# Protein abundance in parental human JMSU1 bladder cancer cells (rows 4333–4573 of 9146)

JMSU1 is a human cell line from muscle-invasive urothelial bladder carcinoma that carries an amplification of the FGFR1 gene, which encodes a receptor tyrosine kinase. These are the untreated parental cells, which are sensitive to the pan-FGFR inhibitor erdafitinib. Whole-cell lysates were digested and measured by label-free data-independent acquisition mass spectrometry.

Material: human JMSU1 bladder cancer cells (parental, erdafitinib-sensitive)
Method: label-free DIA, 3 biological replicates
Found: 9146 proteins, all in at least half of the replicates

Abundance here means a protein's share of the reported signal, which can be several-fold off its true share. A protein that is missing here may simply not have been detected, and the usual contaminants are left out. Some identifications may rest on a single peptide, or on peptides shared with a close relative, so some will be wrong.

| rank | symbol | description | amount (ppm) |
| --- | --- | --- | --- |
| 4333 | SLC20A2 | Sodium-dependent phosphate transporter 2 | 64 |
| 4334 | SYTL4 | Synaptotagmin-like protein 4 | 64 |
| 4335 | TUT1 | Speckle targeted PIP5K1A-regulated poly(A) polymerase | 64 |
| 4336 | RAPH1 | Ras-associated and pleckstrin homology domains-containing protein 1 | 64 |
| 4337 | CCDC25 | Coiled-coil domain-containing protein 25 | 64 |
| 4338 | FNTA | Protein farnesyltransferase/geranylgeranyltransferase type-1 subunit alpha | 64 |
| 4339 | CHD9 | Chromodomain-helicase-DNA-binding protein 9 | 64 |
| 4340 | TXNL1 | Thioredoxin-like protein 1 | 64 |
| 4341 | MRC2 | C-type mannose receptor 2 | 64 |
| 4342 | SEC22B | Vesicle-trafficking protein SEC22b | 63 |
| 4343 | WDR11 | WD repeat-containing protein 11 | 63 |
| 4344 | ESYT1 | Extended synaptotagmin-1 | 63 |
| 4345 | PHACTR4 | Phosphatase and actin regulator 4 | 63 |
| 4346 | RBMX2 | RNA-binding motif protein, X-linked 2 | 63 |
| 4347 | ALG9 | Alpha-1,2-mannosyltransferase ALG9 | 63 |
| 4348 | PPP2R5A | Serine/threonine-protein phosphatase 2A 56 kDa regulatory subunit alpha isoform | 63 |
| 4349 | KIF22 | Kinesin-like protein KIF22 | 63 |
| 4350 | ZNF639 | Zinc finger protein 639 | 63 |
| 4351 | AVL9 | Late secretory pathway protein AVL9 homolog | 63 |
| 4352 | TFB1M | Dimethyladenosine transferase 1, mitochondrial | 63 |
| 4353 | TEAD4 | Transcriptional enhancer factor TEF-3 | 63 |
| 4354 | POLB | DNA polymerase beta | 63 |
| 4355 | TPGS1 | Tubulin polyglutamylase complex subunit 1 | 63 |
| 4356 | ARL3 | ADP-ribosylation factor-like protein 3 | 63 |
| 4357 | NCLN | BOS complex subunit NCLN | 63 |
| 4358 | SEH1L | Nucleoporin SEH1 | 63 |
| 4359 | ZNF292 | Zinc finger protein 292 | 63 |
| 4360 | DDX20 | Probable ATP-dependent RNA helicase DDX20 | 63 |
| 4361 | C11orf98 | Uncharacterized protein C11orf98 | 63 |
| 4362 | TANC2 | Protein TANC2 | 63 |
| 4363 | PREP | Prolyl endopeptidase | 63 |
| 4364 | ATP13A3 | Polyamine-transporting ATPase 13A3 | 63 |
| 4365 | ZEB2 | Zinc finger E-box-binding homeobox 2 | 63 |
| 4366 | TFAP4 | Transcription factor AP-4 | 63 |
| 4367 | AOX1 | Aldehyde oxidase | 63 |
| 4368 | TSEN2 | tRNA-splicing endonuclease subunit Sen2 | 63 |
| 4369 | NCKIPSD | NCK-interacting protein with SH3 domain | 63 |
| 4370 | CRKL | Crk-like protein | 63 |
| 4371 | UBXN6 | UBX domain-containing protein 6 | 63 |
| 4372 | THUMPD1 | THUMP domain-containing protein 1 | 63 |
| 4373 | SAMD9 | Sterile alpha motif domain-containing protein 9 | 63 |
| 4374 | MKLN1 | Muskelin | 63 |
| 4375 | ZNF318 | Zinc finger protein 318 | 63 |
| 4376 | LDAH | Lipid droplet-associated hydrolase | 63 |
| 4377 | WDR91 | WD repeat-containing protein 91 | 63 |
| 4378 | UIMC1 | BRCA1-A complex subunit RAP80 | 63 |
| 4379 | OBI1 | ORC ubiquitin ligase 1 | 63 |
| 4380 | GTF2E1 | General transcription factor IIE subunit 1 | 63 |
| 4381 | MAPRE2 | Microtubule-associated protein RP/EB family member 2 | 63 |
| 4382 | UBQLN2 | Ubiquilin-2 | 63 |
| 4383 | TWSG1 | Twisted gastrulation protein homolog 1 | 63 |
| 4384 | CPSF4 | Cleavage and polyadenylation specificity factor subunit 4 | 63 |
| 4385 | PEG10 | Retrotransposon-derived protein PEG10 | 63 |
| 4386 | SUPV3L1 | ATP-dependent RNA helicase SUPV3L1, mitochondrial | 63 |
| 4387 | TIAM1 | Rho guanine nucleotide exchange factor TIAM1 | 63 |
| 4388 | INTS15 | Integrator complex subunit 15 | 63 |
| 4389 | SEC24A | Protein transport protein Sec24A | 63 |
| 4390 | NCOA4 | Nuclear receptor coactivator 4 | 63 |
| 4391 | TBC1D9B | TBC1 domain family member 9B | 62 |
| 4392 | ERAP1 | Endoplasmic reticulum aminopeptidase 1 | 62 |
| 4393 | DYM | Dymeclin | 62 |
| 4394 | GUK1 | Guanylate kinase | 62 |
| 4395 | VARS2 | Valine--tRNA ligase, mitochondrial | 62 |
| 4396 | UBE2T | Ubiquitin-conjugating enzyme E2 T | 62 |
| 4397 | CREB1 | Cyclic AMP-responsive element-binding protein 1 | 62 |
| 4398 | ERAP2 | Endoplasmic reticulum aminopeptidase 2 | 62 |
| 4399 | CTNNBIP1 | Beta-catenin-interacting protein 1 | 62 |
| 4400 | SGO1 | Shugoshin 1 | 62 |
| 4401 | AKR1C3 | Aldo-keto reductase family 1 member C3 | 62 |
| 4402 | MED29 | Mediator of RNA polymerase II transcription subunit 29 | 62 |
| 4403 | PARD3B | Partitioning defective 3 homolog B | 62 |
| 4404 | FNDC3B | Fibronectin type III domain-containing protein 3B | 62 |
| 4405 | SH3D19 | SH3 domain-containing protein 19 | 62 |
| 4406 | RPS24 | Small ribosomal subunit protein eS24 | 62 |
| 4407 | PRRC2B | Protein PRRC2B | 62 |
| 4408 | NRF1 | Nuclear respiratory factor 1 | 62 |
| 4409 | P3H2 | Prolyl 3-hydroxylase 2 | 62 |
| 4410 | FRG1 | Protein FRG1 | 62 |
| 4411 | QSER1 | Glutamine and serine-rich protein 1 | 62 |
| 4412 | PHF5A | PHD finger-like domain-containing protein 5A | 62 |
| 4413 | KIF18A | Kinesin-like protein KIF18A | 62 |
| 4414 | MRPL54 | Large ribosomal subunit protein mL54 | 62 |
| 4415 | MANEA | Glycoprotein endo-alpha-1,2-mannosidase | 62 |
| 4416 | RAB22A | Ras-related protein Rab-22A | 62 |
| 4417 | TMX3 | Protein disulfide-isomerase TMX3 | 62 |
| 4418 | TTI1 | TELO2-interacting protein 1 homolog | 62 |
| 4419 | TRERF1 | Transcriptional-regulating factor 1 | 62 |
| 4420 | TEAD3 | Transcriptional enhancer factor TEF-5 | 62 |
| 4421 | WDFY1 | WD repeat and FYVE domain-containing protein 1 | 62 |
| 4422 | CORO1A | Coronin-1A | 62 |
| 4423 | DGLUCY | D-glutamate cyclase, mitochondrial | 62 |
| 4424 | ARPC5L | Actin-related protein 2/3 complex subunit 5-like protein | 62 |
| 4425 | TSC22D4 | TSC22 domain family protein 4 | 62 |
| 4426 | CBX2 | Chromobox protein homolog 2 | 62 |
| 4427 | SLC7A6OS | Probable RNA polymerase II nuclear localization protein SLC7A6OS | 62 |
| 4428 | CDK6 | Cyclin-dependent kinase 6 | 62 |
| 4429 | SPG7 | Mitochondrial inner membrane m-AAA protease component paraplegin | 62 |
| 4430 | C9orf40 | Uncharacterized protein C9orf40 | 62 |
| 4431 | WDFY2 | WD repeat and FYVE domain-containing protein 2 | 62 |
| 4432 | COX18 | Cytochrome c oxidase assembly protein COX18, mitochondrial | 62 |
| 4433 | UBE3B | Ubiquitin-protein ligase E3B | 62 |
| 4434 | MTO1 | 5-taurinomethyluridine-[tRNA] synthase subunit MTO1, mitochondrial | 62 |
| 4435 | LRRC57 | Leucine-rich repeat-containing protein 57 | 62 |
| 4436 | NDUFS4 | NADH dehydrogenase [ubiquinone] iron-sulfur protein 4, mitochondrial | 62 |
| 4437 | ADNP2 | Activity-dependent neuroprotector homeobox protein 2 | 62 |
| 4438 | HNRNPAB | Heterogeneous nuclear ribonucleoprotein A/B | 62 |
| 4439 | NUDT2 | Bis(5'-nucleosyl)-tetraphosphatase [asymmetrical] | 62 |
| 4440 | MYO5A | Unconventional myosin-Va | 62 |
| 4441 | STRIP1 | Striatin-interacting protein 1 | 62 |
| 4442 | ZZZ3 | ZZ-type zinc finger-containing protein 3 | 62 |
| 4443 | TASOR2 | Protein TASOR 2 | 62 |
| 4444 | MRPL27 | Large ribosomal subunit protein bL27m | 62 |
| 4445 | YTHDC2 | 3'-5' RNA helicase YTHDC2 | 62 |
| 4446 | TONSL | Tonsoku-like protein | 62 |
| 4447 | COPS3 | COP9 signalosome complex subunit 3 | 62 |
| 4448 | VAMP2 | Vesicle-associated membrane protein 2 | 62 |
| 4449 | ATPAF1 | ATP synthase mitochondrial F1 complex assembly factor 1 | 62 |
| 4450 | SCAP | Sterol regulatory element-binding protein cleavage-activating protein | 61 |
| 4451 | KATNBL1 | KATNB1-like protein 1 | 61 |
| 4452 | RBFOX2 | RNA binding protein fox-1 homolog 2 | 61 |
| 4453 | RAB32 | Ras-related protein Rab-32 | 61 |
| 4454 | KIRREL3 | Kin of IRRE-like protein 3 | 61 |
| 4455 | SIK2 | Serine/threonine-protein kinase SIK2 | 61 |
| 4456 | POFUT1 | GDP-fucose protein O-fucosyltransferase 1 | 61 |
| 4457 | SLC25A36 | Solute carrier family 25 member 36 | 61 |
| 4458 | IGBP1 | Immunoglobulin-binding protein 1 | 61 |
| 4459 | FBXO30 | F-box only protein 30 | 61 |
| 4460 | TTC5 | Tetratricopeptide repeat protein 5 | 61 |
| 4461 | MLEC | Malectin | 61 |
| 4462 | ZNHIT2 | Zinc finger HIT domain-containing protein 2 | 61 |
| 4463 | HMGN1 | Non-histone chromosomal protein HMG-14 | 61 |
| 4464 | CHTOP | Chromatin target of PRMT1 protein | 61 |
| 4465 | RSPRY1 | RING finger and SPRY domain-containing protein 1 | 61 |
| 4466 | QRSL1 | Glutamyl-tRNA(Gln) amidotransferase subunit A, mitochondrial | 61 |
| 4467 | NAA20 | N-alpha-acetyltransferase 20 | 61 |
| 4468 | KLHL7 | Kelch-like protein 7 | 61 |
| 4469 | CDC34 | Ubiquitin-conjugating enzyme E2 R1 | 61 |
| 4470 | TTYH3 | Protein tweety homolog 3 | 61 |
| 4471 | B3GAT3 | Galactosylgalactosylxylosylprotein 3-beta-glucuronosyltransferase 3 | 61 |
| 4472 | MTCH1 | Mitochondrial carrier homolog 1 | 61 |
| 4473 | INTS4 | Integrator complex subunit 4 | 61 |
| 4474 | CCDC102A | Coiled-coil domain-containing protein 102A | 61 |
| 4475 | ACSS3 | Acyl-CoA synthetase short-chain family member 3, mitochondrial | 61 |
| 4476 | CADM4 | Cell adhesion molecule 4 | 61 |
| 4477 | CDC42EP3 | Cdc42 effector protein 3 | 61 |
| 4478 | CTIF | CBP80/20-dependent translation initiation factor | 61 |
| 4479 | RP2 | Protein XRP2 | 61 |
| 4480 | MPP2 | MAGUK p55 subfamily member 2 | 61 |
| 4481 | VPS8 | Vacuolar protein sorting-associated protein 8 homolog | 61 |
| 4482 | TRIM65 | E3 ubiquitin-protein ligase TRIM65 | 61 |
| 4483 | WDR54 | WD repeat-containing protein 54 | 61 |
| 4484 | UNC119 | Protein unc-119 homolog A | 61 |
| 4485 | NKAP | NF-kappa-B-activating protein | 61 |
| 4486 | TBCEL | Tubulin-specific chaperone cofactor E-like protein | 61 |
| 4487 | AK4 | Adenylate kinase 4, mitochondrial | 61 |
| 4488 | RPS6KA5 | Ribosomal protein S6 kinase alpha-5 | 61 |
| 4489 | TTC17 | Tetratricopeptide repeat protein 17 | 61 |
| 4490 | UBQLN4 | Ubiquilin-4 | 61 |
| 4491 | KTI12 | Protein KTI12 homolog | 61 |
| 4492 | ME2 | NAD-dependent malic enzyme, mitochondrial | 61 |
| 4493 | CAMK2D | Calcium/calmodulin-dependent protein kinase type II subunit delta | 61 |
| 4494 | DCUN1D3 | DCN1-like protein 3 | 61 |
| 4495 | STARD7 | StAR-related lipid transfer protein 7, mitochondrial | 61 |
| 4496 | PRMT9 | Protein arginine N-methyltransferase 9 | 61 |
| 4497 | GDE1 | Glycerophosphodiester phosphodiesterase 1 | 61 |
| 4498 | LYST | Lysosomal-trafficking regulator | 61 |
| 4499 | GPAA1 | GPI-anchor transamidase component GPAA1 | 61 |
| 4500 | PRPF40B | Pre-mRNA-processing factor 40 homolog B | 61 |
| 4501 | PDXP | Chronophin | 61 |
| 4502 | RANBP6 | Ran-binding protein 6 | 61 |
| 4503 | SCD | Stearoyl-CoA desaturase | 61 |
| 4504 | BAP1 | Ubiquitin carboxyl-terminal hydrolase BAP1 | 61 |
| 4505 | DHX29 | ATP-dependent RNA helicase DHX29 | 61 |
| 4506 | ZNF8 | Zinc finger protein 8 | 61 |
| 4507 | RASA3 | Ras GTPase-activating protein 3 | 61 |
| 4508 | ANKRD50 | Ankyrin repeat domain-containing protein 50 | 61 |
| 4509 | CENPM | Centromere protein M | 61 |
| 4510 | INTS14 | Integrator complex subunit 14 | 61 |
| 4511 | DCXR | L-xylulose reductase | 60 |
| 4512 | SPICE1 | Spindle and centriole-associated protein 1 | 60 |
| 4513 | USP38 | Ubiquitin carboxyl-terminal hydrolase 38 | 60 |
| 4514 | NADSYN1 | Glutamine-dependent NAD(+) synthetase | 60 |
| 4515 | RPL36AL | Ribosomal protein eL42-like | 60 |
| 4516 | OGDHL | 2-oxoglutarate dehydrogenase-like, mitochondrial | 60 |
| 4517 | B3GALT6 | Beta-1,3-galactosyltransferase 6 | 60 |
| 4518 | TTK | Dual specificity protein kinase TTK | 60 |
| 4519 | PTPN3 | Tyrosine-protein phosphatase non-receptor type 3 | 60 |
| 4520 | FGGY | FGGY carbohydrate kinase domain-containing protein | 60 |
| 4521 | MTA3 | Metastasis-associated protein MTA3 | 60 |
| 4522 | CDK19 | Cyclin-dependent kinase 19 | 60 |
| 4523 | DNMBP | Dynamin-binding protein | 60 |
| 4524 | CHD1 | Chromodomain-helicase-DNA-binding protein 1 | 60 |
| 4525 | ILKAP | Integrin-linked kinase-associated serine/threonine phosphatase 2C | 60 |
| 4526 | UVRAG | UV radiation resistance-associated gene protein | 60 |
| 4527 | NCOA3 | Nuclear receptor coactivator 3 | 60 |
| 4528 | BCAS2 | Pre-mRNA-splicing factor SPF27 | 60 |
| 4529 | TRAM1 | Translocating chain-associated membrane protein 1 | 60 |
| 4530 | DEPDC7 | DEP domain-containing protein 7 | 60 |
| 4531 | ZPR1 | Zinc finger protein ZPR1 | 60 |
| 4532 | ZNF114 | Zinc finger protein 114 | 60 |
| 4533 | PSPC1 | Paraspeckle component 1 | 60 |
| 4534 | ZDHHC7 | Palmitoyltransferase ZDHHC7 | 60 |
| 4535 | PJA2 | E3 ubiquitin-protein ligase Praja-2 | 60 |
| 4536 | UBE3D | E3 ubiquitin-protein ligase E3D | 60 |
| 4537 | SNCA | Alpha-synuclein | 60 |
| 4538 | ZC3H6 | Zinc finger CCCH domain-containing protein 6 | 60 |
| 4539 | SNX13 | Sorting nexin-13 | 60 |
| 4540 | PHKA1 | Phosphorylase b kinase regulatory subunit alpha, skeletal muscle isoform | 60 |
| 4541 | ZFYVE9 | Zinc finger FYVE domain-containing protein 9 | 60 |
| 4542 | ANK2 | Ankyrin-2 | 60 |
| 4543 | UBE2L3 | Ubiquitin-conjugating enzyme E2 L3 | 60 |
| 4544 | SMARCD1 | SWI/SNF-related matrix-associated actin-dependent regulator of chromatin subfamily D member 1 | 60 |
| 4545 | KGD4 | Alpha-ketoglutarate dehydrogenase component 4 | 60 |
| 4546 | EBP | 3-beta-hydroxysteroid-Delta(8),Delta(7)-isomerase | 60 |
| 4547 | DDHD2 | Triacylglycerol hydrolase DDHD2 | 60 |
| 4548 | GINM1 | Glycoprotein integral membrane protein 1 | 60 |
| 4549 | NUDT1 | Oxidized purine nucleoside triphosphate hydrolase | 60 |
| 4550 | SIPA1L3 | Signal-induced proliferation-associated 1-like protein 3 | 60 |
| 4551 | TMEM87B | Transmembrane protein 87B | 60 |
| 4552 | FOCAD | Focadhesin | 60 |
| 4553 | TRA2B | Transformer-2 protein homolog beta | 60 |
| 4554 | ARHGEF5 | Rho guanine nucleotide exchange factor 5 | 60 |
| 4555 | BCKDHA | 2-oxoisovalerate dehydrogenase subunit alpha, mitochondrial | 60 |
| 4556 | COCH | Cochlin | 60 |
| 4557 | SRA1 | Steroid receptor RNA activator 1 | 60 |
| 4558 | BCS1L | Mitochondrial chaperone BCS1 | 60 |
| 4559 | MT-ATP8 | ATP synthase F(0) complex subunit 8 | 60 |
| 4560 | E2F8 | Transcription factor E2F8 | 60 |
| 4561 | LDB1 | LIM domain-binding protein 1 | 60 |
| 4562 | NDUFA12 | NADH dehydrogenase [ubiquinone] 1 alpha subcomplex subunit 12 | 60 |
| 4563 | DSC2 | Desmocollin-2 | 60 |
| 4564 | PHF19 | PHD finger protein 19 | 60 |
| 4565 | MSL3 | MSL complex subunit 3 | 60 |
| 4566 | EZH1 | Histone-lysine N-methyltransferase EZH1 | 60 |
| 4567 | UTP23 | rRNA-processing protein UTP23 homolog | 59 |
| 4568 | CD40 | Tumor necrosis factor receptor superfamily member 5 | 59 |
| 4569 | NDFIP1 | NEDD4 family-interacting protein 1 | 59 |
| 4570 | TCEAL4 | Transcription elongation factor A protein-like 4 | 59 |
| 4571 | CTDSPL2 | CTD small phosphatase-like protein 2 | 59 |
| 4572 | SYNGR2 | Synaptogyrin-2 | 59 |
| 4573 | GMNN | Geminin | 59 |